Title: 5571500 – Proteasome activator subunit REG in Aedes aegypti

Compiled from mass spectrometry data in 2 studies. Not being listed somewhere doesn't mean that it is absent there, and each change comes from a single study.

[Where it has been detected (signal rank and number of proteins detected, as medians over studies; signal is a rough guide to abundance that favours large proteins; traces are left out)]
- adult female: rank 200 of 450 (1 study)
- Aag-2 cells: rank 420 of 1400 (1 study)
- Aag-2 cells (Aedes aegypti with Chikungunya virus): rank 410 of 1300 (1 study)
- larva: rank 500 of 860 (1 study)